Title: Mus musculus Tight junction-associated protein 1 (Tjap1)

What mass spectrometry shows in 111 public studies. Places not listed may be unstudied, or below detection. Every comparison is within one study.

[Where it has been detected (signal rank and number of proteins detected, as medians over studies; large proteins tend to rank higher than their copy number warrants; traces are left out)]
* calvarial osteoblasts  #800 of 4800 (1 study)
* Hepa 1-6 cells  #2000 of 7800 (1 study)
* muscle stem cells  #2000 of 6900 (1 study)
* cultured microglia  #2100 of 7000 (1 study)
* E0771 cells  #2100 of 6000 (1 study)
* pancreatic cancer cells  #2500 of 7100 (1 study)
* primary myoblasts  #2300 of 6000 (1 study)
* podocytes  #2600 of 7400 (1 study)
* Pfa1 cells  #2000 of 4100 (1 study)
* Ba/F3 cells  #2400 of 5700 (1 study)
* fibroblasts  #2900 of 7900 (1 study)
* MPC3 cells  #1700 of 2500 (1 study)
* NCU10K cells  #2100 of 3600 (1 study)
* glomeruli  #3400 of 9700 (1 study)
* mIMCD3 cells  #2600 of 5400 (1 study)
* tenocytes  #2900 of 6200 (1 study)
* NIH-3T3 cells  #3200 of 6800 (3 studies, 2600 to 3800)
* embryonic fibroblasts  #3100 of 6500 (16 studies, middle half 2700 to 3600)
* ML-1 cells  #3300 of 7000 (1 study)
* gastruloids  #2900 of 5500 (1 study)
* CGR8 cells  #3100 of 6000 (1 study)
* C2C12 cells  #3100 of 6100 (2 studies, 2500 to 3700)
* heart  #3100 of 6000 (1 study)
* kidney glomerulus  #3800 of 8800 (1 study)
* head  #3100 of 5800 (1 study)
* B16-F10 cells  #3500 of 7400 (1 study)
* hepatoma cells  #3900 of 8600 (1 study)
* spinal cord stem cell cultures  #3700 of 7700 (1 study)
* retinal progenitor cells  #2900 of 4700 (1 study)
* lung fibroblasts  #3600 of 7100 (1 study)
* CLU177 cells  #2800 of 4100 (1 study)
* MEF cells  #3100 of 5100 (1 study)
* spinal cord neural stem cells  #3300 of 5400 (1 study)
* testis  #4400 of 9600 (2 studies, 3000 to 5800)
* iKras PDAC cells  #3200 of 5100 (1 study)
* liver sinusoidal endothelial cells  #3700 of 6500 (1 study)
* embryo  #3500 of 5700 (1 study)
* colon  #4400 of 8800 (1 study)
* colon epithelial cells  #3200 of 4700 (1 study)
* embryonic stem cells  #3700 of 6100 (7 studies, 2300 to 4500)
* LLC cells  #3500 of 5500 (1 study)
* liver  #4500 of 8800 (2 studies, 1900 to 7100)
* skeletal muscle  #3900 of 6500 (3 studies, 2200 to 5300)
* late 2-cell embryo  #3500 of 5200 (2 studies, 3500 to 3600)
* anterior presomitic mesoderm  #4200 of 7500 (1 study)
* CD8+ T cells  #4100 of 7200 (2 studies, 3400 to 4900)
* posterior presomitic mesoderm  #4200 of 7400 (1 study)
* skin fibroblasts  #3600 of 5400 (1 study)
* T cells  #4300 of 7400 (1 study)
* late 1-cell embryo  #3600 of 5200 (2 studies, 3400 to 3700)
* B16 cells  #3700 of 5600 (1 study)
* B cells  #4100 of 6800 (2 studies, 3200 to 4900)
* MH22a cells  #4000 of 6300 (1 study)
* kidney  #4700 of 8700 (2 studies, 3300 to 6200)
* RAW264.7 cells  #4100 of 6200 (1 study)
* somites  #4500 of 7500 (1 study)
* ovary  #4600 of 7900 (1 study)
* intestine  #4600 of 7800 (2 studies, 3700 to 5500)
* glomerulus  #4200 of 6300 (3 studies, 2700 to 4700)
* γδT17 cells  #4100 of 6100 (1 study)
* mast cells  #4300 of 6600 (1 study)
* lung  #4300 of 6600 (3 studies, 1800 to 6500)
* diaphragm  #4200 of 6100 (1 study)
* pluripotent stem cells  #4500 of 7000 (1 study)
* kidney tubules  #4400 of 6600 (1 study)
* embryo head  #4700 of 7400 (1 study)
* IMG microglial cells  #5000 of 8100 (1 study)
* MutuDC cells  #4500 of 6400 (1 study)
* BV-2 cells  #5100 of 8100 (1 study)
* bone marrow-derived macrophages  #5300 of 8000 (2 studies, 5200 to 5300)
* thymus  #5500 of 8000 (1 study)

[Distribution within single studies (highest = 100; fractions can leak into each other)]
* cultured microglia 100, BV-2 cells 13, microglia 3
* skeletal muscle 100, heart 25, kidney 20, small intestine 13, down to spleen 9

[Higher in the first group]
* B cells purified from lymph nodes of adult C57BL/6 mice; anti-CD40 + IL-4 (40 h) vs naive: 2.1x (n=3)
* B cells purified from lymph nodes of adult C57BL/6 mice; anti-IgM (40 h) vs naive: 1.7x (n=3)
* B cells purified from lymph nodes of adult C57BL/6 mice; anti-IgM + anti-CD40 + IL-4 (40 h) vs naive: 2.2x (n=3)
* B cells purified from lymph nodes of adult C57BL/6 mice; anti-IgM + IL-4 (40 h) vs naive: 2x (n=3)
* female 1.8 XX mouse embryonic stem cells; XO vs XX wild type: 1.6x (n=6)
* intestinal epithelial cells isolated from the colon of mice; wild-type Citrobacter rodentium infection vs uninfected: 1.4x (n=2)
* mouse macrophages in culture; Neisseria OMVs (50 µg/mL, 24 h) vs PBS: 2.5x (n=3)
* cultured NG2-positive pericytes from mouse skin; siRNA knockdown vs negative control siRNA: 1.6x (n=3)

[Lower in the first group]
* primary B cells from mouse lymph nodes, activated in culture; LPS + IL-4 stimulation vs naive: 18x (n=3)
* CD19+ B cells sorted from lymph nodes of adult C57BL/6 mice; LPS and IL-4 (24 h) vs naive: 8.2x (n=3)
* decellularized extracellular matrix of colon from mice; DSS colitis day 80 vs healthy: 2.9x (n=5)
* mouse embryonic fibroblasts and early iPSC colonies during reprogramming with Yamanaka factors; CYLD-deficient vs wild-type, day 3 of reprogramming: 1.7x (n=3)
* mouse embryonic fibroblasts and early iPSC colonies during reprogramming with Yamanaka factors; CYLD-deficient vs wild-type, day 4 of reprogramming: 2.1x (n=3)
* mouse NIH-3T3 fibroblasts; valinomycin with oleic acid vs valinomycin alone: 2.7x (n=3)
* primary hepatocytes isolated from liver of adult male C57BL/6NTac mice and 2D-cultured vs liver of adult male C57BL/6NTac mice; 24 h 2D culture of primary hepatocytes vs whole liver: 2.1x (n=8)
* sciatic nerve of C57BL/6J mice; 14-week-old vs 4-week-old females: 2x (n=3)

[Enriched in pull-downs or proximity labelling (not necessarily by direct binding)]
* anti-GR chromatin pull-downs from liver of mice on a low-fat diet vs anti-IgG chromatin pull-downs from liver of mice on a low-fat diet; GR ChIP vs IgG ChIP, low-fat diet: quantified only in LF GR (n=3)
* anti-GR chromatin pull-downs from liver of mice on a high-fat diet vs anti-IgG chromatin pull-downs from liver of mice on a high-fat diet; GR ChIP vs IgG ChIP, high-fat diet: quantified only in HF GR (n=3)
* anti-KLF5 and control IgG immunoprecipitations from mouse trophoblast stem cells; KLF5 antibody pull-down vs IgG control: quantified only in TSC KLF5 (n=3)

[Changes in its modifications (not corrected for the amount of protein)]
* S224 phosphorylation (Q9DCD5): mouse mammary tumour cells with a conditional p38a (Mapk14) allele, SILAC-labelled cultures, phosphopeptide-enriched; p38a deletion (4-hydroxytamoxifen) vs ethanol vehicle: 1.8x higher (n=7)
* S330 phosphorylation (Q9DCD5): mouse 3T3-L1 adipocytes differentiated in culture; TNF vs untreated, both insulin-stimulated: 1.9x higher (n=4)
* S330 phosphorylation (Q9DCD5): mouse 3T3-L1 adipocytes differentiated in culture; TNF vs untreated, both unstimulated: 2.3x higher (n=4)
* S442 phosphorylation (Q9DCD5): mouse 3T3-L1 adipocytes differentiated in culture; chronic insulin vs untreated, both insulin-stimulated: 1.5x higher (n=4)
* S442 phosphorylation (Q9DCD5): mouse 3T3-L1 adipocytes differentiated in culture; TNF vs untreated, both insulin-stimulated: 1.6x higher (n=4)
* S442 phosphorylation (Q9DCD5): mouse 3T3-L1 adipocytes differentiated in culture; TNF vs untreated, both unstimulated: 1.9x higher (n=4)
* S442 phosphorylation (Q9DCD5): mouse Ba/F3 pro-B cells expressing JAK2; JAK2 V617F vs wild-type JAK2, both untreated: quantified only in V617F untreated (n=4)
* S442 phosphorylation (Q9DCD5): mouse embryonic stem cells (E14TG2a) differentiated towards epiblast-like cells; 72 h of epiblast-like cell induction vs untreated: 2.8x lower (n=4)
* S452 phosphorylation (Q9DCD5): mouse Ba/F3 cells expressing FLT3-ITD with the insertion in the juxtamembrane domain; quizartinib (24 h) vs untreated: 3.3x lower (n=4)
* S452 phosphorylation (Q9DCD5): mouse embryonic stem cells (E14TG2a) differentiated towards epiblast-like cells; 72 h of epiblast-like cell induction vs untreated: 2.8x lower (n=4)
* S452 phosphorylation (Q9DCD5): mouse NMuMG mammary epithelial cells stably expressing the indicated construct; Fgfr2 lacking exon 18 vs full-length Fgfr2: 1.5x lower (n=4)
* S516 and/or S518 phosphorylation (Q9DCD5): Erk1-knockout, Erk2-null mouse embryonic stem cells expressing analogue-sensitive Erk2 Q103A and inducible cRAF-ErT2; 4OHT induction of cRAF-ErT2 (2 h) vs non-induced, both with DMSO: 2x higher (n=3)
* S516 and/or S518 phosphorylation (Q9DCD5): quiescent primary lung fibroblasts from mice, grown to confluence in culture; 32 °C vs 37 °C, both in 350 mOsm/l medium: 1.5x lower (n=2)
* S523 phosphorylation (Q9DCD5): Erk1-knockout, Erk2-null mouse embryonic stem cells expressing analogue-sensitive Erk2 Q103A and inducible cRAF-ErT2; 4OHT induction of cRAF-ErT2 (2 h) vs non-induced, both with DMSO: 2.8x higher (n=3)
* S523 phosphorylation (Q9DCD5): quiescent primary lung fibroblasts from mice, grown to confluence in culture; 32 °C vs 37 °C, both in 350 mOsm/l medium: 1.5x higher (n=2)
* S537 phosphorylation (Q9DCD5): mouse NIH3T3 cell clones stably expressing human Erk1; BVD-523 vs no inhibitor, Erk1 R84S, day 3: 2x lower (n=3)
* T417 phosphorylation (Q9DCD5): Erk1-knockout, Erk2-null mouse embryonic stem cells expressing analogue-sensitive Erk2 Q103A and inducible cRAF-ErT2; 4OHT induction of cRAF-ErT2 (2 h) vs non-induced, both with DMSO: 1.6x higher (n=3)
* Y11 phosphotyrosine (Q9DCD5): mouse NMuMG mammary epithelial cells stably expressing the indicated construct; Fgfr2 lacking exon 18 vs full-length Fgfr2: 3x lower (n=3)
* Y311 phosphotyrosine (Q9DCD5): mouse NMuMG mammary epithelial cells stably expressing the indicated construct; Fgfr2 lacking exon 18 vs full-length Fgfr2: 2.2x lower (n=3)
* Y321 phosphotyrosine (Q9DCD5): mouse NMuMG mammary epithelial cells stably expressing the indicated construct; Fgfr2 lacking exon 18 vs full-length Fgfr2: 1.9x lower (n=3)